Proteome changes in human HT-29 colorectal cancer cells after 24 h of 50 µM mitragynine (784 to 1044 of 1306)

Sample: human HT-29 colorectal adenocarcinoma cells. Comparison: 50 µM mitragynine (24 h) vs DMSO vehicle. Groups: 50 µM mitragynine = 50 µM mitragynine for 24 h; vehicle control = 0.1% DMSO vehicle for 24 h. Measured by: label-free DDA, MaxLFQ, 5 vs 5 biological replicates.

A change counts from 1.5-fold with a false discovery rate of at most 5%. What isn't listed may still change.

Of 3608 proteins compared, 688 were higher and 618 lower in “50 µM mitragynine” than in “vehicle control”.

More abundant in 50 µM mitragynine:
Gene	Protein name	Fold	Same direction in	q
POP4	Ribonuclease P protein subunit p29	1.9-fold	5/5	5e-06
COX6C	Cytochrome c oxidase subunit 6C	1.9-fold	5/5	3e-07
CCNL1	Cyclin-L1	1.9-fold	5/5	4e-06
MRPL57	Large ribosomal subunit protein mL63	1.9-fold	5/5	2e-07
UTP11	Probable U3 small nucleolar RNA-associated protein 11	1.9-fold	5/5	3e-06
BPTF	Nucleosome-remodeling factor subunit BPTF	1.8-fold	5/5	3e-08
ELOVL7	Very long chain fatty acid elongase 7	1.8-fold	5/5	8e-06
FAM32A	Protein FAM32A	1.8-fold	5/5	0.0001
MYOF	Myoferlin	1.8-fold	5/5	1e-08
NUP50	Nuclear pore complex protein Nup50	1.8-fold	5/5	5e-05
SARG	Specifically androgen-regulated gene protein	1.8-fold	5/5	2e-06
SENP3	Sentrin-specific protease 3	1.8-fold	5/5	1e-06
NFAT5	Nuclear factor of activated T-cells 5	1.8-fold	5/5	2e-06
DCP1A	mRNA-decapping enzyme 1A	1.8-fold	5/5	0.0007
PRDX4	Peroxiredoxin-4	1.8-fold	5/5	6e-08
SBF1	Myotubularin-related protein 5	1.8-fold	5/5	0.01
S100A8	Protein S100-A8	1.8-fold	5/5	0.003
RPL35A	Large ribosomal subunit protein eL33	1.8-fold	5/5	5e-09
EPHA2	Ephrin type-A receptor 2	1.8-fold	5/5	1e-07
SNX27	Sorting nexin-27	1.8-fold	5/5	0.002
ALYREF	THO complex subunit 4	1.8-fold	5/5	0.002
SEC61B	Protein transport protein Sec61 subunit beta	1.8-fold	5/5	2e-05
CCDC86	Coiled-coil domain-containing protein 86	1.8-fold	5/5	7e-08
LRRC1	Leucine-rich repeat-containing protein 1	1.8-fold	5/5	1e-05
MECP2	Methyl-CpG-binding protein 2	1.8-fold	5/5	6e-08
NVL	Nuclear valosin-containing protein-like	1.8-fold	5/5	0.0004
GOLPH3L	Golgi phosphoprotein 3-like	1.8-fold	5/5	2e-07
MYO19	Unconventional myosin-XIX	1.8-fold	5/5	9e-07
TMC6	Transmembrane channel-like protein 6	1.8-fold	5/5	9e-05
MYO1B	Unconventional myosin-Ib	1.8-fold	5/5	2e-08
WDR37	WD repeat-containing protein 37	1.8-fold	5/5	0.05
BAZ2A	Bromodomain adjacent to zinc finger domain protein 2A	1.8-fold	5/5	1e-07
DDX56	Probable ATP-dependent RNA helicase DDX56	1.8-fold	5/5	1e-05
POU2F3	POU domain, class 2, transcription factor 3	1.8-fold	5/5	1e-05
RBM28	RNA-binding protein 28	1.8-fold	5/5	5e-08
HLA-B	HLA class I histocompatibility antigen, B alpha chain	1.8-fold	3/3	6e-06
H1-10	Histone H1.10	1.8-fold	5/5	1e-09
NUCKS1	Nuclear ubiquitous casein and cyclin-dependent kinase substrate 1	1.8-fold	5/5	4e-06
BAZ1B	Tyrosine-protein kinase BAZ1B	1.8-fold	5/5	4e-09
ZC3H18	Zinc finger CCCH domain-containing protein 18	1.8-fold	5/5	9e-07
RPL7	Large ribosomal subunit protein uL30	1.8-fold	5/5	6e-09
PIP4P1	Type 1 phosphatidylinositol 4,5-bisphosphate 4-phosphatase	1.8-fold	5/5	7e-08
DERL1	Derlin-1	1.8-fold	5/5	2e-06
ARFGAP1	ADP-ribosylation factor GTPase-activating protein 1	1.8-fold	5/5	0.0007
PTPN1	Tyrosine-protein phosphatase non-receptor type 1	1.8-fold	5/5	5e-05
TMEM135	Transmembrane protein 135	1.8-fold	5/5	5e-06
EXOSC3	Exosome complex component RRP40	1.8-fold	5/5	6e-06
LSG1	Large subunit GTPase 1 homolog	1.8-fold	5/5	1e-05
CTNNA1	Catenin alpha-1	1.8-fold	5/5	2e-09
GPAT3	Glycerol-3-phosphate acyltransferase 3	1.8-fold	5/5	6e-07
KPNA3	Importin subunit alpha-4	1.8-fold	5/5	2e-05
CMC2	COX assembly mitochondrial protein 2 homolog	1.8-fold	5/5	1e-05
SGPP1	Sphingosine-1-phosphate phosphatase 1	1.8-fold	5/5	8e-05
AHNAK	Neuroblast differentiation-associated protein AHNAK	1.8-fold	5/5	1e-09
CALU	Calumenin	1.8-fold	5/5	1e-06
OAS2	2'-5'-oligoadenylate synthase 2	1.8-fold	5/5	5e-07
U2SURP	U2 snRNP-associated SURP motif-containing protein	1.8-fold	5/5	3e-09
BTF3L4	Transcription factor BTF3 homolog 4	1.8-fold	5/5	0.0008
C11orf98	Uncharacterized protein C11orf98	1.8-fold	5/5	7e-07
COMT	Catechol O-methyltransferase	1.8-fold	5/5	0.0004
RPL35	Large ribosomal subunit protein uL29	1.8-fold	5/5	3e-06
FUS	RNA-binding protein FUS	1.8-fold	5/5	2e-09
BMS1	Ribosome biogenesis protein BMS1 homolog	1.8-fold	5/5	4e-09
CCT6A	T-complex protein 1 subunit zeta	1.8-fold	5/5	3e-08
RPL8	Large ribosomal subunit protein uL2	1.8-fold	5/5	4e-05
PHC2	Polyhomeotic-like protein 2	1.8-fold	5/5	0.002
RSRC2	Arginine/serine-rich coiled-coil protein 2	1.8-fold	5/5	4e-06
NOSIP	Nitric oxide synthase-interacting protein	1.8-fold	5/5	6e-05
SRP72	Signal recognition particle subunit SRP72	1.8-fold	5/5	1e-08
PML	Protein PML	1.8-fold	5/5	3e-06
DDX60L	RNA helicase	1.8-fold	5/5	4e-06
FBL	rRNA 2'-O-methyltransferase fibrillarin	1.8-fold	5/5	1e-08
PHF6	PHD finger protein 6	1.8-fold	5/5	6e-07
UFL1	E3 UFM1-protein ligase 1	1.8-fold	5/5	6e-05
RNH1	Ribonuclease inhibitor	1.8-fold	5/5	2e-07
CARMIL1	F-actin-uncapping protein LRRC16A	1.8-fold	5/5	5e-05
GPATCH4	G patch domain-containing protein 4	1.8-fold	5/5	1e-06
TP53I11	Tumor protein p53-inducible protein 11	1.8-fold	5/5	1e-05
PLEKHF2	Pleckstrin homology domain-containing family F member 2	1.8-fold	5/5	1e-06
PNPLA2	Patatin-like phospholipase domain-containing protein 2	1.8-fold	5/5	0.005
SRPRA	Signal recognition particle receptor subunit alpha	1.8-fold	5/5	8e-09
SP100	Nuclear autoantigen Sp-100	1.8-fold	5/5	5e-05
PARP14	Protein mono-ADP-ribosyltransferase PARP14	1.8-fold	5/5	4e-05
AGPAT3	1-acyl-sn-glycerol-3-phosphate acyltransferase gamma	1.7-fold	5/5	5e-05
CTTN	Src substrate cortactin	1.7-fold	5/5	3e-07
PTPRF	Receptor-type tyrosine-protein phosphatase F	1.7-fold	5/5	6e-06
PRKAR1A	cAMP-dependent protein kinase type I-alpha regulatory subunit	1.7-fold	5/5	0.002
HP1BP3	Heterochromatin protein 1-binding protein 3	1.7-fold	5/5	3e-08
NIPSNAP3A	Protein NipSnap homolog 3A	1.7-fold	5/5	3e-06
NOP14	Nucleolar protein 14	1.7-fold	5/5	4e-06
PRAF2	PRA1 family protein 2	1.7-fold	5/5	4e-05
NUMA1	Nuclear mitotic apparatus protein 1	1.7-fold	5/5	2e-08
RBM26	RNA-binding protein 26	1.7-fold	5/5	0.004
MAP4	Microtubule-associated protein 4	1.7-fold	5/5	4e-07
GOLT1B	Vesicle transport protein GOT1B	1.7-fold	5/5	4e-05
DDX42	ATP-dependent RNA helicase DDX42	1.7-fold	5/5	8e-05
PSMD5	26S proteasome non-ATPase regulatory subunit 5	1.7-fold	5/5	0.0004
ARG1	Arginase-1	1.7-fold	5/5	0.0003
PHIP	PH-interacting protein	1.7-fold	5/5	2e-07
PARP4	Protein mono-ADP-ribosyltransferase PARP4	1.7-fold	5/5	8e-06
SART1	U4/U6.U5 tri-snRNP-associated protein 1	1.7-fold	5/5	6e-08
IGF2BP3	Insulin-like growth factor 2 mRNA-binding protein 3	1.7-fold	5/5	2e-07
SF1	Splicing factor 1	1.7-fold	5/5	2e-07
PLRG1	Pleiotropic regulator 1	1.7-fold	5/5	1e-07
MSH3	DNA mismatch repair protein Msh3	1.7-fold	4/5	0.03
CPSF4	Cleavage and polyadenylation specificity factor subunit 4	1.7-fold	5/5	0.002
SFPQ	Splicing factor, proline- and glutamine-rich	1.7-fold	5/5	2e-08
SQLE	Squalene monooxygenase	1.7-fold	5/5	2e-07
UPF2	Regulator of nonsense transcripts 2	1.7-fold	5/5	0.008
USO1	General vesicular transport factor p115	1.7-fold	5/5	8e-06
ZNF845	Zinc finger protein 845	1.7-fold	5/5	0.0004
SEC16A	Protein transport protein Sec16A	1.7-fold	5/5	3e-07
H2AC4	Histone H2A type 1-B/E	1.7-fold	5/5	2e-08
TRIM56	E3 ubiquitin-protein ligase TRIM56	1.7-fold	5/5	7e-05
SCFD1	Sec1 family domain-containing protein 1	1.7-fold	5/5	2e-06
AGMAT	Guanidino acid hydrolase, mitochondrial	1.7-fold	5/5	0.0001
FOXA1	Hepatocyte nuclear factor 3-alpha	1.7-fold	5/5	0.0007
RBMXL1	RNA binding motif protein, X-linked-like-1	1.7-fold	5/5	0.03
ATXN2L	Ataxin-2-like protein	1.7-fold	5/5	0.0002
DPF2	Zinc finger protein ubi-d4	1.7-fold	5/5	9e-06
PDCD6IP	Programmed cell death 6-interacting protein	1.7-fold	5/5	2e-06
STRA6	Receptor for retinol uptake STRA6	1.7-fold	5/5	4e-06
HMGA1	High mobility group protein HMG-I/HMG-Y	1.7-fold	5/5	7e-09
YIPF4	Protein YIPF4	1.7-fold	5/5	0.006
RIGI	Antiviral innate immune response receptor RIG-I	1.7-fold	5/5	0.004
HNRNPU	Heterogeneous nuclear ribonucleoprotein U	1.7-fold	5/5	5e-09
CAMK2D	Calcium/calmodulin-dependent protein kinase type II subunit delta	1.7-fold	5/5	5e-07
RPL38	Large ribosomal subunit protein eL38	1.7-fold	5/5	1e-06
MEPCE	7SK snRNA methylphosphate capping enzyme	1.7-fold	5/5	0.0002
PCK2	Phosphoenolpyruvate carboxykinase [GTP], mitochondrial	1.7-fold	5/5	8e-08

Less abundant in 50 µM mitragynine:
Gene name	Name	Fold	Same direction in	q
MRPL30	Large ribosomal subunit protein uL30m	1.7-fold	5/5	0.0003
Q53GW3	Glutamate dehydrogenase 1, mitochondrial	1.7-fold	5/5	3e-07
FKBP1A	Peptidyl-prolyl cis-trans isomerase FKBP1A	1.7-fold	5/5	5e-07
RHOC	Rho-related GTP-binding protein RhoC	1.7-fold	5/5	0.004
EPHX1	Epoxide hydrolase 1	1.7-fold	5/5	2e-08
FIS1	Mitochondrial fission 1 protein	1.7-fold	5/5	8e-05
CYB5R3	NADH-cytochrome b5 reductase 3	1.7-fold	5/5	5e-07
SELENOT	Thioredoxin reductase-like selenoprotein T	1.7-fold	5/5	0.004
URB1	Nucleolar pre-ribosomal-associated protein 1	1.7-fold	5/5	7e-06
RPLP0	Large ribosomal subunit protein uL10	1.7-fold	5/5	3e-05
SLC25A5	ADP/ATP translocase 2	1.7-fold	5/5	5e-09
MRTO4	mRNA turnover protein 4 homolog	1.7-fold	5/5	2e-08
ALDH18A1	Delta-1-pyrroline-5-carboxylate synthase	1.7-fold	5/5	5e-09
LARS2	Leucine--tRNA ligase, mitochondrial	1.7-fold	5/5	2e-05
ABHD11	sn-1-specific diacylglycerol lipase ABHD11	1.7-fold	5/5	2e-07
IPO11	Importin-11	1.7-fold	4/4	0.008
NCBP1	Nuclear cap-binding protein subunit 1	1.7-fold	5/5	3e-07
NDUFB3	NADH dehydrogenase [ubiquinone] 1 beta subcomplex subunit 3	1.7-fold	5/5	6e-07
NDUFA13	NADH dehydrogenase [ubiquinone] 1 alpha subcomplex subunit 13	1.7-fold	5/5	3e-07
SEPTIN2	Septin-2	1.7-fold	5/5	7e-07
RPA1	Replication protein A 70 kDa DNA-binding subunit	1.7-fold	5/5	9e-08
TUBGCP2	Gamma-tubulin complex component 2	1.7-fold	5/5	0.01
NDUFA6	NADH dehydrogenase [ubiquinone] 1 alpha subcomplex subunit 6	1.7-fold	5/5	5e-05
HSD17B2	17-beta-hydroxysteroid dehydrogenase type 2	1.7-fold	5/5	1e-06
IVD	Isovaleryl-CoA dehydrogenase, mitochondrial	1.7-fold	5/5	4e-07
KIN	DNA/RNA-binding protein KIN17	1.7-fold	4/4	0.01
LSS	Lanosterol synthase	1.7-fold	5/5	1e-06
PSMB1	Proteasome subunit beta type-1	1.7-fold	5/5	2e-07
ISOC2	Isochorismatase domain-containing protein 2	1.6-fold	5/5	0.001
MRPS11	Small ribosomal subunit protein uS11m	1.6-fold	5/5	1e-05
REEP6	Receptor expression-enhancing protein 6	1.6-fold	5/5	1e-05
NUP160	Nuclear pore complex protein Nup160	1.6-fold	5/5	8e-05
HPDL	4-hydroxyphenylpyruvate dioxygenase-like protein	1.6-fold	5/5	3e-06
RAB2A	Ras-related protein Rab-2A	1.6-fold	5/5	2e-08
IARS2	Isoleucine--tRNA ligase, mitochondrial	1.6-fold	5/5	3e-07
NQO1	NAD(P)H dehydrogenase [quinone] 1	1.6-fold	5/5	2e-07
DARS1	Aspartate--tRNA ligase, cytoplasmic	1.6-fold	5/5	2e-07
SPTLC2	Serine palmitoyltransferase 2	1.6-fold	5/5	4e-05
CDYL	Chromodomain Y-like protein	1.6-fold	5/5	0.002
LMBRD2	G-protein coupled receptor-associated protein LMBRD2	1.6-fold	5/5	2e-07
DIP2B	Disco-interacting protein 2 homolog B	1.6-fold	5/5	2e-05
CPT2	Carnitine O-palmitoyltransferase 2, mitochondrial	1.6-fold	5/5	2e-08
GET4	Golgi to ER traffic protein 4 homolog	1.6-fold	5/5	0.004
DHX30	ATP-dependent RNA helicase DHX30	1.6-fold	5/5	7e-08
ACAD9	Complex I assembly factor ACAD9, mitochondrial	1.6-fold	5/5	3e-07
UTP15	U3 small nucleolar RNA-associated protein 15 homolog	1.6-fold	5/5	1e-06
HS2ST1	Heparan sulfate 2-O-sulfotransferase 1	1.6-fold	5/5	0.0004
MRPL28	Large ribosomal subunit protein bL28m	1.6-fold	5/5	5e-06
NUP210	Nuclear pore membrane glycoprotein 210	1.6-fold	5/5	1e-07
SYPL1	Synaptophysin-like protein 1	1.6-fold	5/5	0.0001
KIAA1033	KIAA1033 protein	1.6-fold	5/5	4e-05
ALG5	Dolichyl-phosphate beta-glucosyltransferase	1.6-fold	5/5	2e-07
APOO	MICOS complex subunit MIC26	1.6-fold	5/5	0.0001
NDUFB11	NADH dehydrogenase [ubiquinone] 1 beta subcomplex subunit 11, mitochondrial	1.6-fold	5/5	0.007
WDR18	WD repeat-containing protein 18	1.6-fold	5/5	1e-06
VDAC3	Non-selective voltage-gated ion channel VDAC3	1.6-fold	5/5	8e-07
POFUT1	GDP-fucose protein O-fucosyltransferase 1	1.6-fold	5/5	3e-05
PSMD2	26S proteasome non-ATPase regulatory subunit 2	1.6-fold	5/5	2e-05
SLC25A6	ADP/ATP translocase 3	1.6-fold	5/5	4e-07
NAA50	N-alpha-acetyltransferase 50	1.6-fold	5/5	2e-06
CSNK2A2	Casein kinase II subunit alpha'	1.6-fold	5/5	2e-06
CDK1	Cyclin-dependent kinase 1	1.6-fold	5/5	1e-06
COX4I1	Cytochrome c oxidase subunit 4 isoform 1, mitochondrial	1.6-fold	5/5	9e-08
IQGAP1	Ras GTPase-activating-like protein IQGAP1	1.6-fold	5/5	2e-08
SIGMAR1	Sigma non-opioid intracellular receptor 1	1.6-fold	5/5	0.009
CUL3	Cullin-3	1.6-fold	5/5	5e-06
POLDIP2	Polymerase delta-interacting protein 2	1.6-fold	5/5	6e-08
GTPBP10	GTP-binding protein 10	1.6-fold	5/5	7e-05
XRCC5	X-ray repair cross-complementing protein 5	1.6-fold	5/5	5e-09
ATP6V0A2	V-type proton ATPase 116 kDa subunit a 2	1.6-fold	5/5	1e-05
GYS1	Glycogen [starch] synthase, muscle	1.6-fold	5/5	5e-06
PAFAH1B1	Platelet-activating factor acetylhydrolase IB subunit beta	1.6-fold	5/5	5e-05
EIF3B	Eukaryotic translation initiation factor 3 subunit B	1.6-fold	5/5	5e-07
LRPPRC	Leucine-rich PPR motif-containing protein, mitochondrial	1.6-fold	5/5	5e-08
CYB5A	Cytochrome b5	1.6-fold	5/5	1e-06
GANAB	Neutral alpha-glucosidase AB	1.6-fold	5/5	3e-08
MRPL4	Large ribosomal subunit protein uL4m	1.6-fold	5/5	2e-06
SNRPA1	U2 small nuclear ribonucleoprotein A'	1.6-fold	5/5	6e-08
EEF1E1	Eukaryotic translation elongation factor 1 epsilon-1	1.6-fold	5/5	2e-06
ARF3	ADP-ribosylation factor 3	1.6-fold	5/5	2e-06
PDPR	Pyruvate dehydrogenase phosphatase regulatory subunit, mitochondrial	1.6-fold	5/5	0.006
Q59EK6	Heat shock protein 75 kDa, mitochondrial	1.6-fold	5/5	8e-08
PECR	Peroxisomal trans-2-enoyl-CoA reductase	1.6-fold	5/5	0.004
DAP3	Small ribosomal subunit protein mS29	1.6-fold	5/5	1e-06
ATP1A1	Sodium/potassium-transporting ATPase subunit alpha-1	1.6-fold	5/5	5e-08
PTBP1	Polypyrimidine tract-binding protein 1	1.6-fold	5/5	9e-06
SARS2	Serine--tRNA ligase, mitochondrial	1.6-fold	5/5	1e-06
ACSS1	Acetyl-coenzyme A synthetase 2-like, mitochondrial	1.6-fold	5/5	2e-05
MRPL3	Large ribosomal subunit protein uL3m	1.6-fold	5/5	4e-08
LANCL2	LanC-like protein 2	1.6-fold	4/4	0.003
AKR1B10	Aldo-keto reductase family 1 member B10	1.6-fold	5/5	1e-05
MCM3	DNA replication licensing factor MCM3	1.6-fold	5/5	9e-08
RPS3	Small ribosomal subunit protein uS3	1.6-fold	5/5	8e-09
MDH1	Malate dehydrogenase, cytoplasmic	1.6-fold	5/5	0.0002
BCAP31	B-cell receptor-associated protein 31	1.6-fold	5/5	1e-07
DLAT	Dihydrolipoyllysine-residue acetyltransferase component of pyruvate dehydrogenase complex, mitochondrial	1.6-fold	5/5	1e-05
RPL10A	Large ribosomal subunit protein uL1	1.6-fold	5/5	7e-07
CPT1A	Carnitine O-palmitoyltransferase 1, liver isoform	1.6-fold	5/5	9e-07
RPS19	Small ribosomal subunit protein eS19	1.6-fold	5/5	6e-05
MT-CO2	Cytochrome c oxidase subunit 2	1.6-fold	5/5	0.0005
TAMM41	Phosphatidate cytidylyltransferase, mitochondrial	1.6-fold	5/5	0.0003
SMC4	Structural maintenance of chromosomes protein 4	1.6-fold	5/5	1e-05
ARHGAP1	Rho GTPase-activating protein 1	1.6-fold	5/5	2e-06
CYB5R1	NADH-cytochrome b5 reductase 1	1.6-fold	5/5	1e-07
COQ5	2-methoxy-6-polyprenyl-1,4-benzoquinol methylase, mitochondrial	1.6-fold	5/5	0.001
PTCD3	Small ribosomal subunit protein mS39	1.6-fold	5/5	1e-06
SCAMP1	Secretory carrier-associated membrane protein 1	1.6-fold	5/5	9e-05
ADD3	Gamma-adducin	1.6-fold	5/5	0.0006
TMED4	Transmembrane emp24 domain-containing protein 4	1.6-fold	5/5	5e-07
SLC25A12	Electrogenic aspartate/glutamate antiporter SLC25A12, mitochondrial	1.6-fold	5/5	0.0001
GUK1	Guanylate kinase	1.6-fold	5/5	0.0005
CPNE3	Copine-3	1.6-fold	5/5	2e-06
CKS1B	Cyclin-dependent kinases regulatory subunit 1	1.6-fold	5/5	0.0002
AKR7A2	Aflatoxin B1 aldehyde reductase member 2	1.6-fold	5/5	7e-07
AGPAT1	1-acyl-sn-glycerol-3-phosphate acyltransferase alpha	1.6-fold	5/5	0.008
MRPS23	Small ribosomal subunit protein mS23	1.6-fold	5/5	1e-06
SPCS3	Signal peptidase complex subunit 3	1.6-fold	5/5	6e-06
FDPS	Farnesyl pyrophosphate synthase	1.6-fold	5/5	3e-05
TATDN1	Deoxyribonuclease TATDN1	1.6-fold	5/5	3e-06
NDUFAF3	NADH dehydrogenase [ubiquinone] 1 alpha subcomplex assembly factor 3	1.6-fold	5/5	0.0004
PFN2	Profilin-2	1.6-fold	5/5	2e-06
PLEK2	Pleckstrin-2	1.6-fold	4/4	0.004
CLPTM1	Putative lipid scramblase CLPTM1	1.6-fold	5/5	3e-06
NCKAP1	Nck-associated protein 1	1.6-fold	5/5	2e-06
RTN3	Reticulon-3	1.6-fold	5/5	0.0003
ATP5F1A	ATP synthase F(1) complex subunit alpha, mitochondrial	1.6-fold	5/5	5e-08
SLC25A1	Tricarboxylate transport protein, mitochondrial	1.6-fold	5/5	2e-07
PSMB4	Proteasome subunit beta type-4	1.6-fold	5/5	1e-06
PTGS1	Prostaglandin G/H synthase 1	1.6-fold	5/5	0.0003
CUL1	Cullin-1	1.6-fold	5/5	5e-05
SEC61A1	Protein transport protein Sec61 subunit alpha isoform 1	1.6-fold	5/5	1e-08